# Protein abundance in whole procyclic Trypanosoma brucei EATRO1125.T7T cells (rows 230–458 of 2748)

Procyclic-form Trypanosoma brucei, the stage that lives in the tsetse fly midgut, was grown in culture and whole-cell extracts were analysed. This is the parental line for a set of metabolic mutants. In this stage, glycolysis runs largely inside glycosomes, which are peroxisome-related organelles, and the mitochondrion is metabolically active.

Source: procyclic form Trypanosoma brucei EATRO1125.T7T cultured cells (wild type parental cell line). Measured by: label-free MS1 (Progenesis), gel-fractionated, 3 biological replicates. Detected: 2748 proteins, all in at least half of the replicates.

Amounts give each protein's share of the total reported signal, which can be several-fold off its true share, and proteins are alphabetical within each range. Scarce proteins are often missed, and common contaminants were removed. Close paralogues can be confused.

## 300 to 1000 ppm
id,description
ENCR,Putative enoyl-CoA reductase
Tb11.0400,"P27 protein, putative"
Tb11.v5.0196.1-p1,"Proteasome subunit A N-terminal signature/Proteasome subunit, putative"
Tb11.v5.0394.1-p1,"hypothetical protein, conserved"
Tb11.v5.0601.1-p1,"major surface protease gp63, putative"
Tb11.v5.0668.1-p1,protein disulfide isomerase
Tb927.1.4100:mRNA-p1,cytochrome oxidase subunit IV
Tb927.10.1080:mRNA-p1,"40S ribosomal protein S23, putative"
Tb927.10.11220:mRNA-p1,procyclic form surface phosphoprotein
Tb927.10.12680:mRNA-p1,"60S ribosomal protein L34, putative"
Tb927.10.13280:mRNA-p1,"hypothetical protein, conserved"
Tb927.10.1390:mRNA-p1,Hypoxanthine-guanine-xanthine phosphoribosyltransferase
Tb927.10.14140:mRNA-p1,pyruvate kinase 1
Tb927.10.14240:mRNA-p1,N-myristoyltransferase
Tb927.10.14750:mRNA-p1,"fibrillarin, putative"
Tb927.10.14790:mRNA-p1,"metallo-peptidase, Clan MG, Family M24"
Tb927.10.1500:mRNA-p1,"methionyl-tRNA synthetase, putative"
Tb927.10.16100:mRNA-p1,"FK506-binding protein (FKBP)-type peptidyl-prolyl isomerase, putative"
Tb927.10.2020:mRNA-p1,hexokinase
Tb927.10.2240:mRNA-p1,RNA binding protein
Tb927.10.2350:mRNA-p1,"pyruvate dehydrogenase complex E3 binding protein, putative"
Tb927.10.270:mRNA-p1,"60S ribosomal protein L32, putative"
Tb927.10.4640:mRNA-p1,eukaryotic translation initiation factor 3 subunit l
Tb927.10.5300:mRNA-p1,"eukaryotic translation initiation factor 6 (eIF-6), putative"
Tb927.10.540:mRNA-p1,"ATP-dependent RNA helicase SUB2, putative"
Tb927.10.5480:mRNA-p1,"60S ribosomal protein L24, putative"
Tb927.10.5810:mRNA-p1,"The ARF-like 2 binding protein BART, putative"
Tb927.10.6060:mRNA-p1,universal minicircle sequence binding protein 2
Tb927.10.6910:mRNA-p1,"Sterol methyltransferase, putative"
Tb927.10.7500:mRNA-p1,fibrillarin
Tb927.10.8020:mRNA-p1,prolyl endopeptidase
Tb927.10.8030:mRNA-p1,Mitochondrial ATP synthase subunit 5
Tb927.10.8270:mRNA-p1,eukaryotic translation initiation factor 3 subunit c
Tb927.10.8490:mRNA-p1,"glucose transporter, putative"
Tb927.10.8980:mRNA-p1,"hypothetical protein, conserved"
Tb927.10.9250:mRNA-p1,"adenylyl cyclase-associated protein, putative"
Tb927.10.9800:mRNA-p1,60S ribosomal protein L22
Tb927.10.9880:mRNA-p1,"60S ribosomal protein L18, putative"
Tb927.11.11520:mRNA-p1,glycosomal membrane protein
Tb927.11.11590:mRNA-p1,Eukaryotic translation initiation factor 3 subunit E
Tb927.11.12790:mRNA-p1,ribonucleoside-diphosphate reductase small chain
Tb927.11.12850:mRNA-p1,oligopeptidase b
Tb927.11.13180:mRNA-p1,Present in the outer mitochondrial membrane proteome 10
Tb927.11.13250:mRNA-p1,"eukaryotic translation initiation factor 2 gamma, putative"
Tb927.11.13280:mRNA-p1,Guide RNA binding protein 25
Tb927.11.14090:mRNA-p1,Double RNA binding domain protein 18
Tb927.11.14190:mRNA-p1,"Staphylococcal nuclease homologue/Tudor domain containing protein, putative"
Tb927.11.1430:mRNA-p1,Component of motile flagella 2
Tb927.11.15910:mRNA-p1,iron superoxide dismutase
Tb927.11.16480:mRNA-p1,"enoyl-CoA hydratase/isomerase family protein, putative"
Tb927.11.1840:mRNA-p1,"hypothetical protein, conserved"
Tb927.11.1980:mRNA-p1,"zinc finger protein family member, putative"
Tb927.11.1990:mRNA-p1,"arginyl-tRNA synthetase, putative"
Tb927.11.3650:mRNA-p1,"adenylosuccinate synthetase, putative"
Tb927.11.4450:mRNA-p1,ALBA-Domain Protein
Tb927.11.4910:mRNA-p1,predicted ankyrin repeat family protein
Tb927.11.5450:mRNA-p1,malic enzyme
Tb927.11.6250:mRNA-p1,"Mitochondrial ATP synthase subunit, putative"
Tb927.11.7170:mRNA-p1,seryl-tRNA synthetase
Tb927.11.760:mRNA-p1,"protein phosphatase 2C, putative"
Tb927.11.7675:mRNA-p1,ribosomal protein S10p/S20
Tb927.11.900:mRNA-p1,"isocitrate dehydrogenase, putative"
Tb927.11.9400:mRNA-p1,"hypothetical protein, conserved"
Tb927.11.9610:mRNA-p1,eukaryotic translation initiation factor 3 subunit i
Tb927.11.9860:mRNA-p1,"EF-hand domain pair, putative"
Tb927.2.340:mRNA-p1,"retrotransposon hot spot protein 4 (RHS4), putative"
Tb927.2.450:mRNA-p1,"retrotransposon hot spot protein 4 (RHS4), putative"
Tb927.2.4590:mRNA-p1,"branched-chain amino acid aminotransferase, putative"
Tb927.2.4710:mRNA-p1,"RNA-binding protein, putative"
Tb927.2.5910:mRNA-p1,"40S ribosomal protein S13, putative"
Tb927.3.1010:mRNA-p1,"hypothetical protein, conserved"
Tb927.3.1370:mRNA-p1,"40S ribosomal protein S25, putative"
Tb927.3.1680:mRNA-p1,Eukaryotic translation initiation factor 3 subunit F
Tb927.3.2900:mRNA-p1,eukaryotic translation initiation factor 2 subunit alpha
Tb927.3.3180:mRNA-p1,Nucleoporin NUP98
Tb927.3.3330:mRNA-p1,"heat shock protein 20, putative"
Tb927.3.3450:mRNA-p1,"ADP-ribosylation factor-like protein 3, putative"
Tb927.3.3580:mRNA-p1,"heat shock protein 90, putative"
Tb927.3.3770:mRNA-p1,"paraflagellar rod component, putative"
Tb927.3.3900:mRNA-p1,"carnitine O-palmitoyltransferase II, putative"
Tb927.3.4100:mRNA-p1,"Pyruvate transporter, putative"
Tb927.3.4360:mRNA-p1,"40S ribosomal protein S15A, putative"
Tb927.3.4680:mRNA-p1,"RAB GDP dissociation inhibitor alpha, putative"
Tb927.3.4750:mRNA-p1,"Aminopeptidase M1, putative"
Tb927.3.5620:mRNA-p1,Facilitates chromatin transcription complex subunit spt16
Tb927.3.780:mRNA-p1,proteasome alpha 7 subunit
Tb927.4.1270:mRNA-p1,"ruvB-like DNA helicase, putative"
Tb927.4.1930:mRNA-p1,eukaryotic translation initiation factor 3 subunit g
Tb927.4.2530:mRNA-p1,"hypothetical protein, conserved"
Tb927.4.3060:mRNA-p1,"hypothetical protein, conserved"
Tb927.4.4070:mRNA-p1,"mevalonate kinase, putative"
Tb927.4.450:mRNA-p1,"coatomer alpha subunit, putative"
Tb927.5.1090:mRNA-p1,"threonyl-tRNA synthetase, putative"
Tb927.5.1210:mRNA-p1,"short-chain dehydrogenase, putative"
Tb927.5.1710:mRNA-p1,"ATP synthase F(0) complex subunit B, mitochondrial, putative"
Tb927.5.2080:mRNA-p1,GMP reductase
Tb927.5.2160:mRNA-p1,conserved protein
Tb927.5.2570:mRNA-p1,eukaryotic translation initiation factor 3 subunit b
Tb927.5.2930:mRNA-p1,"Mitochondrial ATP synthase subunit, putative"
Tb927.5.3400:mRNA-p1,calcium-translocating P-type ATPase
Tb927.5.800:mRNA-p1,"casein kinase I, isoform 2"
Tb927.6.1570:mRNA-p1,"2-hydroxy-3-oxopropionate reductase, putative"
Tb927.6.1880:mRNA-p1,"aspartyl-tRNA synthetase, putative"
Tb927.6.2170:mRNA-p1,"co-chaperone GrpE, putative"
Tb927.6.2210:mRNA-p1,"hypothetical protein, conserved"
Tb927.6.2420:mRNA-p1,p22 protein precursor
Tb927.6.3650:mRNA-p1,"ADP-ribosylation factor-like protein 3C, putative"
Tb927.6.3840:mRNA-p1,reticulon domain protein
Tb927.6.4000:mRNA-p1,"small glutamine-rich tetratricopeptide repeat protein, putative"
Tb927.6.4370:mRNA-p1,eukaryotic translation initiation factor 3 subunit d
Tb927.6.4440:mRNA-p1,RNA-binding protein 42 (RNA-binding motif protein 42)
Tb927.6.4480:mRNA-p1,"valyl-tRNA synthetase, putative"
Tb927.6.4590.1:mRNA-p1,"glutamyl-tRNA synthetase, putative"
Tb927.6.4990:mRNA-p1,mitochondrial ATP synthase delta chain
Tb927.6.5070:mRNA-p1,"hypothetical protein, conserved"
Tb927.6.700:mRNA-p1,"alanyl-tRNA synthetase, putative"
Tb927.7.190:mRNA-p1,"thimet oligopeptidase, putative"
Tb927.7.230:mRNA-p1,"40S ribosomal protein S33, putative"
Tb927.7.2640:mRNA-p1,"cytoskeleton associated protein, putative"
Tb927.7.2700:mRNA-p1,"NADH-cytochrome b5 reductase, putative"
Tb927.7.3740:mRNA-p1,SUMO-interacting motif-containing protein
Tb927.7.4420:mRNA-p1,"proteasome alpha 3 subunit, putative"
Tb927.7.5940:mRNA-p1,Protein Associated with Differentiation
Tb927.7.6090:mRNA-p1,eukaryotic translation initiation factor 3 subunit a
Tb927.7.7040:mRNA-p1,"methylthioadenosine phosphorylase, putative"
Tb927.7.7460:mRNA-p1,"hypothetical protein, conserved"
Tb927.8.1550:mRNA-p1,"paraflagellar rod component, putative"
Tb927.8.2030:mRNA-p1,Posterior and Ventral Edge protein 1
Tb927.8.2160:mRNA-p1,p-glycoprotein
Tb927.8.2640:mRNA-p1,"ubiquitin-activating enzyme E1, putative"
Tb927.8.2770:mRNA-p1,"inositol 1,4,5-trisphosphate receptor"
Tb927.8.3750:mRNA-p1,nucleolar protein 56
Tb927.8.4810:mRNA-p1,prohibitin 1
Tb927.8.5120:mRNA-p1,cytochrome c
Tb927.8.6240:mRNA-p1,STOP axonemal protein
Tb927.8.6660:mRNA-p1,"paraflagellar rod component, putative"
Tb927.8.7020:mRNA-p1,"peptidase, putative"
Tb927.8.7100:mRNA-p1,acetyl-CoA carboxylase
Tb927.8.890:mRNA-p1,Ras-related protein Rab1A
Tb927.9.11470:mRNA-p1,60S ribosomal protein L29
Tb927.9.11540:mRNA-p1,"hypothetical protein, conserved"
Tb927.9.12200:mRNA-p1,"60S ribosomal subunit protein L31, putative"
Tb927.9.12320:mRNA-p1,"cystathione gamma lyase, putative"
Tb927.9.12510:mRNA-p1,"ATP-dependent DEAD/H RNA helicase, putative"
Tb927.9.13330:mRNA-p1,"hypothetical protein, conserved"
Tb927.9.13990:mRNA-p1,"RNA-binding protein, putative"
Tb927.9.14370:mRNA-p1,"60S ribosomal protein L26, putative"
Tb927.9.1960:mRNA-p1,"nitrilase, putative"
Tb927.9.5040:mRNA-p1,cAMP-specific phosphodiesterase
Tb927.9.5320:mRNA-p1,"nucleolar RNA binding protein, putative"
Tb927.9.8740:mRNA-p1,Double RNA binding domain protein 3
Tb927.9.8990:mRNA-p1,"Ankyrin repeats (3 copies), putative"
Tb927.9.9290:mRNA-p1,polyadenylate-binding protein 1
Tb927.9.9660:mRNA-p1,Mitochondrial import receptor subunit ATOM40

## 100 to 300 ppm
id,protein name
PBP1,PAB1-binding protein 1
Tb11.02.5400,"cystathionine beta-synthase, putative"
Tb11.0840,Uncharacterized protein
Tb11.v5.0868.1-p1,"mitotubule-associated protein Gb4, putative"
TB927.1.3200,"Suppressor of G2 allele of SKP1, putative"
Tb927.10.10850:mRNA-p1,Protein argonaute-1
Tb927.10.11080:mRNA-p1,paraflagellar rod protein
Tb927.10.12240:mRNA-p1,"3-ketoacyl-CoA reductase, putative"
Tb927.10.14930:mRNA-p1,Zinc finger CCCH domain-containing protein 39
Tb927.10.2730:mRNA-p1,"START domain containing protein, putative"
Tb927.10.2770:mRNA-p1,"eukaryotic translation initiation factor 5, putative"
Tb927.10.3660:mRNA-p1,aspartate aminotransferase
Tb927.10.4880:mRNA-p1,"hypothetical protein, conserved"
Tb927.10.4980:mRNA-p1,"ubiquitin-like protein DSK2, putative"
Tb927.10.560:mRNA-p1,"40S ribosomal proteins S11, putative"
Tb927.10.7330:mRNA-p1,"40S ribosomal protein S24E, putative"
Tb927.10.7700:mRNA-p1,ATP-binding cassette protein subfamily G
Tb927.10.8450:mRNA-p1,glucose transporter 1E
Tb927.11.10240:mRNA-p1,ATP-dependent protease subunit HslV
Tb927.11.10510:mRNA-p1,"ubiquinone biosynthesis methyltransferase, putative"
Tb927.11.11460:mRNA-p1,Mitochondrial import receptor subunit ATOM69
Tb927.11.11690:mRNA-p1,"Vacuolar proton pump subunit B, putative"
Tb927.11.13020:mRNA-p1,calmodulin
Tb927.11.15130:mRNA-p1,"DnaJ homolog, putative"
Tb927.11.16010:mRNA-p1,"hypothetical protein, conserved"
Tb927.11.16970:mRNA-p1,"protein phosphatase 4, putative"
Tb927.11.1710:mRNA-p1,guide RNA-binding protein of 21 kDa
Tb927.11.2300:mRNA-p1,"eukaryotic peptide chain release factor subunit 1, putative"
Tb927.11.2430:mRNA-p1,"Cytoplasmic dynein 2 heavy chain (DYNC2H2), putative"
Tb927.11.5050:mRNA-p1,"fumarate hydratase, class I"
Tb927.11.7020:mRNA-p1,"proteasome alpha 7 subunit, putative"
Tb927.11.7560:mRNA-p1,Component of motile flagella 15
Tb927.11.9640:mRNA-p1,"glycyl-tRNA synthetase, putative"
Tb927.2.3030:mRNA-p1,"ATP-dependent Clp protease subunit, heat shock protein 78 (HSP78), putative"
Tb927.2.4580:mRNA-p1,
Tb927.2.470:mRNA-p1,"retrotransposon hot spot protein 4 (RHS4), putative"
Tb927.3.2100:mRNA-p1,"hypothetical protein, conserved"
Tb927.3.2490:mRNA-p1,"hypothetical protein, conserved"
Tb927.3.3300:mRNA-p1,Flagellum attachment zone protein 19
Tb927.3.3750:mRNA-p1,"paraflagellar rod component, putative"
Tb927.3.5180:mRNA-p1,ADF/Cofilin
Tb927.3.5310:mRNA-p1,paraflagellar rod protein
Tb927.4.2000:mRNA-p1,"ruvB-like DNA helicase, putative"
Tb927.4.2080:mRNA-p1,Coiled-coil and C2 domain-containing protein
Tb927.4.3320:mRNA-p1,"uracil phosphoribosyltransferase, putative"
Tb927.4.600:mRNA-p1,"Alpha/beta hydrolase family, putative"
Tb927.4.870:mRNA-p1,"dynein heavy chain, putative"
Tb927.5.1000:mRNA-p1,"ubiquitin-conjugating enzyme E2, putative"
Tb927.5.2320:mRNA-p1,"Mak10 subunit, NatC N(alpha)-terminal acetyltransferase, putative"
Tb927.5.2940:mRNA-p1,"stress-induced protein sti1, putative"
Tb927.5.3810:mRNA-p1,"orotidine-5-phosphate decarboxylase/orotate phosphoribosyltransferase, putative"
Tb927.6.1080:mRNA-p1,"hydroxyacylglutathione hydrolase, putative"
Tb927.6.2200:mRNA-p1,"DJ-1 family protein, putative"
Tb927.6.2640:mRNA-p1,"importin alpha subunit, putative"
Tb927.6.950:mRNA-p1,"cysteinyl-tRNA synthetase, putative"
Tb927.7.1780:mRNA-p1,"Adenine phosphoribosyltransferase, putative"
Tb927.7.3500:mRNA-p1,Prostaglandin E synthase
Tb927.7.4970:mRNA-p1,"glutamine synthetase, putative"
Tb927.8.1870:mRNA-p1,Golgi/lysosome glycoprotein 1
Tb927.8.2740:mRNA-p1,mitochondrial RNA binding protein
Tb927.8.3250:mRNA-p1,"dynein heavy chain, putative"
Tb927.8.5600:mRNA-p1,"transaldolase, putative"
Tb927.8.650:mRNA-p1,"cation-transporting ATPase, putative"
Tb927.8.6750:mRNA-p1,"translationally controlled tumor protein (TCTP), putative"
Tb927.8.760:mRNA-p1,nucleolar RNA-binding protein
Tb927.9.13655:mRNA-p1,"ADP-ribosylation factor, putative"
Tb927.9.1810:mRNA-p1,"60S ribosomal protein L35, putative"
Tb927.9.5190:mRNA-p1,"proliferative cell nuclear antigen (PCNA), putative"
Tb927.9.5210:mRNA-p1,"glutaminyl-tRNA synthetase, putative"
Tb927.9.5520:mRNA-p1,"ubiquitin carboxyl-terminal hydrolase, putative"
Tb927.9.5730:mRNA-p1,nucleosome assembly protein-like protein
Tb927.9.6310:mRNA-p1,"ABC transporter, putative"
Tb927.9.7000:mRNA-p1,"methyltransferase domain containing protein, putative"
Tb927.9.7550:mRNA-p1,"adenylosuccinate lyase, putative"
Tb927.9.9450:mRNA-p1,"zinc finger protein family member, putative"